== Mus musculus Slc35b1 (Solute carrier family 35 member B1) [P97858] ==

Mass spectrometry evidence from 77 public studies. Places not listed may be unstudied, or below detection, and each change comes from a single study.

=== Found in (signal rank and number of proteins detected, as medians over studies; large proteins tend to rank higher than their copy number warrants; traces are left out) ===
  MIN6 cells  no. 2000 of 8300 (1 study)
  quadriceps muscle  no. 1900 of 4700 (2 studies)
  pancreatic islets  no. 2400 of 7200 (4 studies, 1700 to 3000)
  cardiomyocytes  no. 2100 of 5500 (1 study)
  pancreas  no. 2500 of 7000 (3 studies, 1100 to 2600)
  hepatocytes  no. 2400 of 5500 (2 studies, 2200 to 2600)
  brain endothelial cells  no. 2800 of 7200 (1 study)
  IMG microglial cells  no. 3100 of 8100 (1 study)
  BV-2 cells  no. 3500 of 8100 (1 study)
  spinal cord stem cell cultures  no. 3500 of 7700 (1 study)
  calvarial osteoblasts  no. 2800 of 4800 (1 study)
  liver  no. 3100 of 5800 (18 studies, middle half 2800 to 3600)
  small intestine  no. 3500 of 6900 (1 study)
  spleen  no. 3900 of 8300 (3 studies, 3600 to 4800)
  embryonic fibroblasts  no. 3800 of 7700 (5 studies, 1900 to 5100)
  pancreatic cancer cells  no. 3800 of 7100 (1 study)
  brain  no. 3500 of 6000 (4 studies, 2600 to 4100)
  embryonic stem cells  no. 3200 of 5000 (3 studies, 2900 to 5600)
  bEnd.3 cells  no. 3400 of 5300 (2 studies, 3200 to 3500)
  cardiac outflow tract  no. 3700 of 6200 (1 study)
  bone marrow-derived macrophages  no. 3700 of 6300 (2 studies, 3700 to 3800)
  intestine  no. 4300 of 8000 (1 study)
  kidney  no. 4200 of 7400 (3 studies, 3500 to 5700)
  jejunum  no. 4300 of 7600 (2 studies, 1900 to 6700)
  hippocampal neurons  no. 4400 of 8000 (1 study)
  γδT17 cells  no. 3900 of 6100 (1 study)
  cortical neurons  no. 3900 of 6000 (1 study)
  primary neurons  no. 4800 of 9200 (1 study)
  tenocytes  no. 4000 of 6200 (1 study)
  kidney glomerulus  no. 4900 of 8800 (1 study)
  testis  no. 4600 of 7800 (2 studies, 4500 to 4800)
  MutuDC cells  no. 4400 of 6400 (1 study)
  hypothalamus  no. 4500 of 6800 (2 studies, 4000 to 4900)
  lung  no. 5200 of 8800 (2 studies, 4400 to 5900)
  hippocampus  no. 4900 of 7300 (3 studies, 2600 to 5600)
  cultured microglia  no. 4900 of 7000 (1 study)
  podocytes  no. 5100 of 7400 (1 study)
  spinal cord macrophages  no. 5400 of 8400 (1 study)
  glomeruli  no. 6400 of 9700 (1 study)

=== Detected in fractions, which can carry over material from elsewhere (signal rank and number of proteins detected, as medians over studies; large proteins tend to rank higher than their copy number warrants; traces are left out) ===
  pancreas, peptide fraction (molecular weight cut-off filtrate)  no. 140 of 470 (1 study)

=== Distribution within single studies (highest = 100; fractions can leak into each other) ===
  BV-2 cells 100, cultured microglia 20, microglia 7
  fractions of 4T1 cells: motile vesicles 100, blebbisomes 82, 2800 g pellet 35, large extracellular vesicles 24, down to small extracellular vesicles 3

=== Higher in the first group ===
  primary B cells from mouse lymph nodes | activated vs naive | 1.8× (n=3)
  CD19+ B cells sorted from lymph nodes of adult C57BL/6 mice | LPS and IL-4 (24 h) vs naive | 2.5× (n=3)
  mouse C2C12 myoblast cells | Psme3 siRNA vs control luciferase siRNA | 1.8× (n=2)
  primary CD4+ T cells from mice transduced with an empty vector | CD3/CD28 activation for 48 h vs non-stimulated, empty vector | 2× (n=4)
  cytoplasmic fraction of livers from 3-month-old C57BL/6 mice | hepatocyte-specific Atg7 knockout vs control | 1.8×
  cytoplasmic fraction of livers from 3-month-old C57BL/6 mice | hepatocyte Atg7 knockout with p62 S351A vs control | 1.5×
  CD11b-positive microglia isolated from cerebrum of mice | APP NL-G-F knock-in vs wild type, 12 months old | 1.9× (n=3)
  pancreas of mice | cerulein-induced acute pancreatitis vs sham | 1.8× (n=6)

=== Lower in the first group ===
  B cells purified from lymph nodes of adult C57BL/6 mice | anti-IgM + IL-4 (40 h) vs naive | 1.9× (n=3)
  brain of C57BL/6J mice | 4 weeks vs 1 week of age | 1.7× (n=9)
  medium conditioned for 24 h by gonadal white adipose tissue adipocytes from high-fat-diet-fed mice | medium from Atg7 knockout adipocytes vs medium from wild type adipocytes, both on high-fat diet | 1.6× (n=4)
  liver of mice | high-fat diet vs normal chow diet | 2× (n=8)

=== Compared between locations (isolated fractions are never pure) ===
  extracellular vesicles from mouse 4T1 breast cancer cells | MoVes vs small EVs | 33× higher (n=3)
  extracellular vesicles from mouse 4T1 breast cancer cells | MoVes vs large EVs | 3.6× higher (n=3)
  Mus musculus | brain capillary fraction vs whole brain lysate | 2.6× higher (n=4)
  Mus musculus | liver vs brain | 2.3× higher (n=2)

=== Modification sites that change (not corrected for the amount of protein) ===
  T76 phosphorylation (P97858): 3T3-L1 adipocytes differentiated in culture from fibroblasts | insulin stimulation vs no insulin, both untreated | 1.7× higher (n=4)